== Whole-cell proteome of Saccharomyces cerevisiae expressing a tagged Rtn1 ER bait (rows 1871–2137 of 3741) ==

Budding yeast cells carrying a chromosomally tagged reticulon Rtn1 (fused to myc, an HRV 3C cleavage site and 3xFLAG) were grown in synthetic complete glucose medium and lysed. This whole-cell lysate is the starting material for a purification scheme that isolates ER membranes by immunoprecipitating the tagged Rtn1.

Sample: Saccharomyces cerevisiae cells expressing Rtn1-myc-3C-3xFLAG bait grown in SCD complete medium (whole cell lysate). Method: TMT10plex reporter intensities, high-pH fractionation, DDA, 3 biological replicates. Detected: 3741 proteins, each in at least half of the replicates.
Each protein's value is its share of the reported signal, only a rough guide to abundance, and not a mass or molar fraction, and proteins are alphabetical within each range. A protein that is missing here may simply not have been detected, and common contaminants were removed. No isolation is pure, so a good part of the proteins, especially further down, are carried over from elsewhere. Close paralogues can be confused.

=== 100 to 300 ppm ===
gene,protein id,protein name,usual location
AAC3,P18238,"ADP,ATP carrier protein 3",mitochondrion
ADH5,P38113,Alcohol dehydrogenase 5,cytoplasm
ALE1,Q08548,Lysophospholipid acyltransferase,endoplasmic reticulum
ATG21,Q02887,Autophagy-related protein 21,cytoplasm and vacuole
ATG44,Q2V2P4,Mitofissin,mitochondrion and vacuole
ATP17,Q06405,"ATP synthase subunit f, mitochondrial",mitochondrion
BDP1,P46678,Transcription factor TFIIIB component B'',nucleus
BET3,P36149,Trafficking protein particle complex subunit BET3,Golgi and endoplasmic reticulum
BMT6,Q12291,25S rRNA (uridine(2843)-N(3))-methyltransferase,cytoplasm and nucleus
CNM67,P53865,Chaotic nuclear migration protein 67,cytoplasm and cytoskeleton
COX13,P32799,"Cytochrome c oxidase subunit 13, mitochondrial",mitochondrion
COX5B,P00425,"Cytochrome c oxidase subunit 5B, mitochondrial",mitochondrion
CRZ1,P53968,Transcriptional regulator CRZ1,nucleus and cytoplasm
CUZ1,P53899,CDC48-associated ubiquitin-like/zinc finger protein 1,cytoplasm and nucleus
DUN1,P39009,DNA damage response protein kinase DUN1,nucleus
EAF1,Q06337,Chromatin modification-related protein EAF1,nucleus
EMP70,P32802,Transmembrane 9 superfamily member 1,endosome membrane and vacuole
EPL1,P43572,Enhancer of polycomb-like protein 1,nucleus
ERG12,P07277,Mevalonate kinase,cytoplasm and cytosol
FAB1,P34756,1-phosphatidylinositol 3-phosphate 5-kinase FAB1,vacuole and endosome membrane
FCF2,Q12035,rRNA-processing protein FCF2,nucleus and nucleolus
FLC2,P39719,Flavin carrier protein 2,endoplasmic reticulum
GCN3,P14741,Translation initiation factor eIF2B subunit alpha,cytoplasm and cytosol
GCV3,P39726,"Glycine cleavage system H protein, mitochondrial",mitochondrion
GDE1,Q02979,Glycerophosphocholine phosphodiesterase GDE1,cytoplasm
GET4,Q12125,Golgi to ER traffic protein 4,cytoplasm
GLO2,Q05584,"Hydroxyacylglutathione hydrolase, cytoplasmic isozyme",cytoplasm
GPB1,Q08886,Guanine nucleotide-binding protein subunit beta 1,cytoplasm
GRH1,Q04410,GRASP65 homolog protein 1,cytoplasm and Golgi
GYP7,P48365,GTPase-activating protein GYP7,cytoplasm
HBN1,Q96VH4,Putative nitroreductase HBN1,cytoplasm and nucleus
HMG2,P12684,3-hydroxy-3-methylglutaryl-coenzyme A reductase 2,endoplasmic reticulum and nucleus
IDI1,P15496,Isopentenyl-diphosphate delta-isomerase,cytoplasm
IDP3,P53982,Isocitrate dehydrogenase [NADP],
IES2,P40154,Ino eighty subunit 2,nucleus
IES6,P32617,Chromatin-remodeling complex subunit IES6,nucleus
IRC22,P40006,Increased recombination centers protein 22,endoplasmic reticulum
IRC5,P43610,Uncharacterized ATP-dependent helicase IRC5,nucleus
KCS1,Q12494,Inositol hexakisphosphate kinase 1,cytoplasm
KSP1,P38691,Serine/threonine-protein kinase KSP1,nucleus
LAM1,P38851,Membrane-anchored lipid-binding protein LAM1,mitochondrion and endoplasmic reticulum
LCP5,P40079,U3 small nucleolar ribonucleoprotein protein LCP5,nucleus and nucleolus
LDH1,P38139,Lipid droplet hydrolase 1,lipid droplet
LTE1,P07866,Guanine nucleotide exchange factor LTE1,cytoplasm and bud
MAM3,Q12296,Protein MAM3,vacuole
MDR1,P53258,GTPase-activating protein GYP2,cytoplasm
MIC26,P50087,MICOS subunit MIC26,mitochondrion
MPP6,P53725,M-phase phosphoprotein 6 homolog,nucleus
MRP1,P10662,Small ribosomal subunit protein mS43,mitochondrion
MRP21,P38175,Small ribosomal subunit protein bS21m,mitochondrion
MRPL13,Q02204,Large ribosomal subunit protein mL50,mitochondrion
MSM1,P22438,"Methionine--tRNA ligase, mitochondrial",mitochondrion
NAM9,P27929,Small ribosomal subunit protein uS4m,mitochondrion
NBR9,Q08954,Endonuclease NBR9,cytoplasm
NCB2,Q92317,Negative cofactor 2 complex subunit beta,nucleus
NGL2,Q03264,RNA exonuclease NGL2,cytoplasm and nucleus
NHA1,Q99271,Na(+)/H(+) antiporter,cell membrane
NMD2,P38798,Nonsense-mediated mRNA decay protein 2,cytoplasm
NRK1,P53915,Nicotinamide riboside kinase,
NUP49,Q02199,Nucleoporin NUP49/NSP49,nucleus and nuclear pore complex
OM14,P38325,Mitochondrial outer membrane protein OM14,mitochondrion
PAL1,Q05518,Protein PAL1,cell membrane
PAM17,P36147,"Presequence translocated-associated motor subunit PAM17, mitochondrial",mitochondrion
PDR15,Q04182,ATP-dependent permease PDR15,membrane
PEX14,P53112,Peroxisomal membrane protein PEX14,peroxisome
PIN4,P34217,RNA-binding protein PIN4,cytoplasm
POA1,P38218,ADP-ribose 1''-phosphate phosphatase,
POL12,P38121,DNA polymerase alpha subunit B,nucleus
POM33,Q12164,Pore membrane protein of 33 kDa,endoplasmic reticulum and nucleus
PPN1,Q04119,Endopolyphosphatase,vacuole and cytoplasm
PRI1,P10363,DNA primase small subunit,
PRP11,Q07350,Pre-mRNA-splicing factor PRP11,nucleus
PRP21,P32524,Pre-mRNA-splicing factor PRP21,nucleus
PRP28,P23394,Pre-mRNA-splicing ATP-dependent RNA helicase PRP28,cytoplasm and nucleus
PTC4,P38089,Protein phosphatase 2C homolog 4,
RAD2,P07276,DNA repair protein RAD2,nucleus
RAI1,P53063,Decapping nuclease RAI1,nucleus
RBS1,Q05672,RNA-binding suppressor of PAS kinase protein 1,cytoplasm
RCN2,Q12044,Regulator of calcineurin 2,cytoplasm
REF2,P42073,RNA end formation protein 2,nucleus
RIC1,P40395,Guanine nucleotide exchange factor subunit RIC1,Golgi
RIM11,P38615,Serine/threonine-protein kinase RIM11/MSD1,
ROM2,P51862,RHO1 GDP-GTP exchange protein 2,
RPC82,P32349,DNA-directed RNA polymerase III subunit RPC3,cytoplasm and nucleus
RPL9A,P05738,Large ribosomal subunit protein uL6A,cytoplasm
RSE1,Q04693,Pre-mRNA-splicing factor RSE1,nucleus
RTT106,P40161,Histone chaperone RTT106,nucleus and chromosome
RTT107,P38850,Regulator of Ty1 transposition protein 107,nucleus
SAM37,P50110,Sorting assembly machinery 37 kDa subunit,mitochondrion
SEC66,P33754,Translocation protein SEC66,endoplasmic reticulum
SEC72,P39742,Translocation protein SEC72,cytoplasm
SED5,Q01590,Integral membrane protein SED5,membrane and Golgi
SGF29,P25554,SAGA complex subunit SGF29,nucleus
SGN1,P40561,RNA-binding protein SGN1,cytoplasm
SHQ1,P40486,Protein SHQ1,nucleus
SHR3,Q02774,Secretory component protein SHR3,endoplasmic reticulum
SIP3,P38717,Membrane-anchored lipid-binding protein SIP3,endoplasmic reticulum
SKG6,P32900,Protein SKG6,membrane
SNX4,P47057,Sorting nexin-4,cytoplasm and cytosol
SPT20,P50875,SAGA complex subunit SPT20,nucleus
SQS1,P53866,Protein SQS1,cytoplasm and nucleus
TDA11,P38854,Topoisomerase I damage affected protein 11,cytoplasm
TIF6,Q12522,Eukaryotic translation initiation factor 6,cytoplasm and nucleus
TMC1,Q08422,AN1-type zinc finger protein TMC1,nucleus
TPO3,Q06451,Polyamine transporter 3,cell membrane
TRM732,Q03496,tRNA (32-2'-O)-methyltransferase regulator TRM732,cytoplasm
TSC10,P38342,3-ketodihydrosphingosine reductase TSC10,endoplasmic reticulum
ULS1,Q08562,ATP-dependent helicase ULS1,nucleus
UME6,P39001,Transcriptional regulatory protein UME6,nucleus
URE2,P23202,Transcriptional regulator URE2,cytoplasm
UTP30,P36144,Ribosome biogenesis protein UTP30,nucleus and nucleolus
VPS15,P22219,Serine/threonine-protein kinase VPS15,Golgi and endosome membrane
VPS16,Q03308,Vacuolar protein sorting-associated protein 16,cytoplasm and vacuole
VPS35,P34110,Vacuolar protein sorting-associated protein 35,membrane
VPS75,P53853,Vacuolar protein sorting-associated protein 75,nucleus
VSB1,P53273,Vacuolar basic amino acid transporter VSB1,vacuole
XKS1,P42826,Xylulose kinase,cytoplasm
YCR087C-A,P37263,UPF0743 protein YCR087C-A,nucleus and nucleolus
YGR026W,P53217,Uncharacterized membrane protein YGR026W,cell membrane
YGR237C,P50089,Uncharacterized protein YGR237C,
YHI9,P38765,Uncharacterized isomerase YHI9,
YHR045W,P38775,Putative uncharacterized protein YHR045W,membrane
YKL075C,P36083,Uncharacterized protein YKL075C,
YKR070W,P36151,Mitochondrial hydrolase YKR070W,mitochondrion
YLR413W,Q06689,Cell membrane protein YLR413W,cell membrane
YPK3,P38070,Serine/threonine-protein kinase YPK3,cytoplasm
YPL150W,Q12152,Putative serine/threonine-protein kinase YPL150W,
YPT32,P51996,GTP-binding protein YPT32/YPT11,Golgi

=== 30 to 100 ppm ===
gene name,accession,protein name,usual location
ADI1,Q03677,Acireductone dioxygenase,cytoplasm and nucleus
AIM41,Q12032,"Altered inheritance of mitochondria protein 41, mitochondrial",mitochondrion
ALB1,P47019,Ribosome biogenesis protein ALB1,cytoplasm and nucleus
ALG1,P16661,Chitobiosyldiphosphodolichol beta-mannosyltransferase,endoplasmic reticulum
ALG12,P53730,"Dol-P-Man:Man(7)GlcNAc(2)-PP-Dol alpha-1,6-mannosyltransferase",endoplasmic reticulum
ALG5,P40350,Dolichyl-phosphate beta-glucosyltransferase,endoplasmic reticulum
ANP1,P32629,Mannan polymerase II complex ANP1 subunit,endoplasmic reticulum and Golgi
APL1,P27351,AP-2 complex subunit beta,cell membrane and membrane
ARE2,P53629,Sterol O-acyltransferase 2,endoplasmic reticulum
ASI1,P54074,ERAD-associated E3 ubiquitin-protein ligase ASI1,nucleus
ATG18,P43601,Autophagy-related protein 18,preautophagosomal structure membrane and vacuole
ATO3,Q12359,Ammonia transport outward protein 3,cell membrane
ATX1,P38636,Copper chaperone ATX1,cytoplasm
BCH1,Q05029,Protein BCH1,Golgi
BCK1,Q01389,Serine/threonine-protein kinase BCK1/SLK1/SSP31,cytoplasm
BIG1,P38813,Protein BIG1,endoplasmic reticulum
BMT5,P40493,25S rRNA (uridine(2634)-N(3))-methyltransferase,nucleus and nucleolus
BRE2,P43132,COMPASS component BRE2,nucleus and chromosome
BUD20,Q08004,Bud site selection protein 20,nucleus and cytoplasm
CDC1,P40986,Cell division control protein 1,membrane
CDC16,P09798,Anaphase-promoting complex subunit CDC16,nucleus
CDC21,P06785,Thymidylate synthase,nucleus
CDC34,P14682,Ubiquitin-conjugating enzyme E2-34 kDa,cytoplasm and nucleus
CKS1,P20486,Cyclin-dependent kinases regulatory subunit,
COA6,Q3E846,Cytochrome c oxidase assembly factor 6,cytoplasm and nucleus
COQ5,P49017,"2-methoxy-6-polyprenyl-1,4-benzoquinol methylase, mitochondrial",mitochondrion
CTF4,Q01454,DNA polymerase alpha-binding protein,nucleus
CYK3,Q07533,Cytokinesis protein 3,cytoplasm and bud neck
DET1,Q99288,Broad-range acid phosphatase DET1,cytoplasm and nucleus
DFR1,P07807,Dihydrofolate reductase,
DOG2,P38773,2-deoxyglucose-6-phosphate phosphatase 2,
ECM31,P38122,3-methyl-2-oxobutanoate hydroxymethyltransferase,
ELO2,P25358,Fatty acid elongase 2,endoplasmic reticulum
EMP24,P32803,Endosomal protein P24B,endoplasmic reticulum and Golgi
FAL1,Q12099,ATP-dependent RNA helicase FAL1,nucleus and nucleolus
FBP26,P32604,"Fructose-2,6-bisphosphatase",
FMC1,P40491,"ATP synthase assembly factor FMC1, mitochondrial",mitochondrion
FMP10,P40098,Uncharacterized mitochondrial membrane protein FMP10,mitochondrion
FMP42,Q04991,Protein FMP42,vacuole
FYV7,Q12247,rRNA-processing protein FYV7,nucleus and nucleolus
FZO1,P38297,Mitofusin FZO1,mitochondrion
GAL83,Q04739,SNF1 protein kinase subunit beta-3,cytoplasm and nucleus
GDB1,Q06625,Glycogen debranching enzyme,mitochondrion and cytoplasm
GID7,P25569,GID complex subunit 7,nucleus and cytoplasm
GIP4,P39732,GLC7-interacting protein 4,cytoplasm
HAP1,P0CE41,Heme-responsive zinc finger transcription factor HAP1,nucleus
HEM3,P28789,Porphobilinogen deaminase,
HLJ1,P48353,Protein HLJ1,
IGO1,P53897,mRNA stability protein IGO1,
IMP2',P32351,Sugar utilization regulatory protein IMP2,
IOC2,Q12072,ISWI one complex protein 2,nucleus
IPI1,P38803,Pre-rRNA-processing protein IPI1,nucleus
IST1,P53843,Vacuolar protein sorting-associated protein IST1,cytoplasm and endosome
IVY1,Q04934,Protein IVY1,vacuole
KAP120,Q02932,Importin beta-like protein KAP120,cytoplasm and nucleus
KTR3,P38130,Probable mannosyltransferase KTR3,membrane
LCL2,Q08045,Long chronological lifespan protein 2,
LSB5,P25369,LAS seventeen-binding protein 5,cytoplasm and cell cortex
LSO2,Q3E772,Protein LSO2,nucleus and cytoplasm
MCD4,P36051,GPI ethanolamine phosphate transferase 1,endoplasmic reticulum and Golgi
MRP20,P32387,Large ribosomal subunit protein uL23m,mitochondrion
MRPS5,P33759,Small ribosomal subunit protein uS5m,mitochondrion
MSC7,P38694,Putative aldehyde dehydrogenase-like protein YHR039C,endoplasmic reticulum
MSH3,P25336,DNA mismatch repair protein MSH3,nucleus
NDC80,P40460,Kinetochore protein NDC80,nucleus and chromosome
NDI1,P32340,"Rotenone-insensitive NADH-ubiquinone oxidoreductase, mitochondrial",mitochondrion
NNF2,P53253,Protein NNF2,endoplasmic reticulum
NSG1,P38837,Protein NSG1,endoplasmic reticulum
ORC1,P54784,Origin recognition complex subunit 1,nucleus
OXA1,P39952,Mitochondrial inner membrane protein OXA1,mitochondrion
PBA1,Q05778,Proteasome chaperone 1,cytoplasm
PBR1,P53878,Uncharacterized oxidoreductase YNL181W,endoplasmic reticulum
PCF11,P39081,Protein PCF11,nucleus
PEA2,P40091,Protein PEA2,
PHO11,P35842,Acid phosphatase PHO11,
PHO81,P17442,Phosphate system positive regulatory protein PHO81,cytoplasm and nucleus
PHO91,P27514,Low-affinity phosphate transporter PHO91,vacuole
PMT3,P47190,Dolichyl-phosphate-mannose--protein mannosyltransferase 3,endoplasmic reticulum
PMU1,P36069,Probable phosphoglycerate mutase PMU1,cytoplasm and nucleus
POS5,Q06892,"NADH kinase POS5, mitochondrial",mitochondrion
PSY2,P40164,Serine/threonine-protein phosphatase 4 regulatory subunit 3,nucleus
PTI1,P39927,Protein PTI1,nucleus
PYK2,P52489,Pyruvate kinase 2,
RAD26,P40352,DNA repair and recombination protein RAD26,nucleus
RAD3,P06839,General transcription and DNA repair factor IIH helicase subunit XPD/RAD3,nucleus
RCF1,Q03713,"Respiratory supercomplex factor 1, mitochondrial",mitochondrion
RCL1,Q08096,rRNA processing protein RCL1,nucleus and nucleolus
RCM1,P53972,25S rRNA (cytosine(2278)-C(5))-methyltransferase,nucleus and nucleolus
RDL1,Q12305,Thiosulfate:glutathione sulfurtransferase,mitochondrion
RHO1,P06780,GTP-binding protein RHO1,cell membrane and endosome membrane
RIB2,Q12362,Bifunctional protein RIB2,cytoplasm
RIM1,P32445,"Single-stranded DNA-binding protein RIM1, mitochondrial",mitochondrion
RKM4,Q12504,Ribosomal lysine N-methyltransferase 4,nucleus
RLF2,Q12495,Chromatin assembly factor 1 subunit A,nucleus
RMD9,P53140,"RNA-binding protein RMD9, mitochondrial",mitochondrion
RNA15,P25299,mRNA 3'-end-processing protein RNA15,nucleus
ROY1,Q04847,Non-SCF-type F-box protein ROY1,cytoplasm and nucleus
RPL4B,P49626,Large ribosomal subunit protein uL4B,cytoplasm and nucleus
RRF1,P38771,"Ribosome-recycling factor, mitochondrial",mitochondrion
RRT14,P40470,Regulator of rDNA transcription protein 14,nucleus and nucleolus
RSM25,P40496,Small ribosomal subunit protein mS23,mitochondrion
SCT1,P32784,Glycerol-3-phosphate O-acyltransferase 1,endoplasmic reticulum
SDH2,P21801,"Succinate dehydrogenase [ubiquinone] iron-sulfur subunit, mitochondrial",mitochondrion
SED4,P25365,Putative guanine nucleotide-exchange factor SED4,endoplasmic reticulum and Golgi
SET1,P38827,"Histone-lysine N-methyltransferase, H3 lysine-4 specific",nucleus and chromosome
SET3,P36124,SET domain-containing protein 3,
SIN4,P32259,Mediator of RNA polymerase II transcription subunit 16,nucleus
SIR3,P06701,Regulatory protein SIR3,nucleus
SIR4,P11978,Regulatory protein SIR4,nucleus
SMC5,Q08204,Structural maintenance of chromosomes protein 5,nucleus and chromosome
SSK2,P53599,MAP kinase kinase kinase SSK2,
SSO1,P32867,Protein SSO1,membrane
STE13,P33894,Dipeptidyl aminopeptidase A,vacuole
STE6,P12866,Alpha-factor-transporting ATPase,membrane
SUA5,P32579,Threonylcarbamoyl-AMP synthase,cytoplasm and nucleus
TAP42,Q04372,Type 2A phosphatase-associated protein 42,
TAT1,P38085,Valine/tyrosine/tryptophan amino-acid permease 1,membrane
TCO89,Q08921,Target of rapamycin complex 1 subunit TCO89,cell membrane and vacuole
TIM17,P39515,Mitochondrial import inner membrane translocase subunit TIM17,mitochondrion
TMT1,P32643,Trans-aconitate 3-methyltransferase,cytoplasm
TPK1,P06244,cAMP-dependent protein kinase type 1,cytoplasm and nucleus
TRM9,P49957,tRNA (carboxymethyluridine(34)-5-O)-methyltransferase,cytoplasm and nucleus
TYR1,P20049,Prephenate dehydrogenase [NADP(+)],
UBC7,Q02159,Ubiquitin-conjugating enzyme E2 7,endoplasmic reticulum
UTP18,P40362,U3 small nucleolar RNA-associated protein 18,nucleus and nucleolus
VAR1,P02381,Small ribosomal subunit protein uS3m,mitochondrion
VPS27,P40343,Vacuolar protein sorting-associated protein 27,endosome membrane
VPS52,P39904,Vacuolar protein sorting-associated protein 52,Golgi and endosome membrane
VPS53,P47061,Vacuolar protein sorting-associated protein 53,Golgi and endosome membrane
YAP1802,P53309,Clathrin coat assembly protein AP180B,bud and bud neck
YBR225W,P38321,Uncharacterized protein YBR225W,
YDR061W,Q12298,Uncharacterized ABC transporter ATP-binding protein YDR061W,mitochondrion
YDR239C,Q03780,Uncharacterized protein YDR239C,cytoplasm
YDR248C,Q03786,Probable gluconokinase,cytoplasm
YEL043W,P32618,Uncharacterized protein YEL043W,
YER152C,P10356,Uncharacterized protein YER152C,
YNK1,P36010,Nucleoside diphosphate kinase,cytoplasm and mitochondrion
YNL040W,P53960,Putative alanyl-tRNA editing protein alaX,
ZNG1,P53729,Zinc-regulated GTPase metalloprotein activator 1,